Salmo salar TCPD T-complex protein 1 subunit delta

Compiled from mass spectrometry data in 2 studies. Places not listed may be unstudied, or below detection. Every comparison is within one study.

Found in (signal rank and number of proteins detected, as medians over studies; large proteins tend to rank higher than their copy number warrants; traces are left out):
* pituitary gland; no. 340 of 9400 (1 study)
* telencephalon; no. 400 of 9700 (1 study)
* medulla oblongata; no. 420 of 9100 (1 study)
* optic tectum; no. 500 of 9400 (1 study)
* cerebellum; no. 560 of 9300 (1 study)
* skin mucus; no. 280 of 860 (1 study)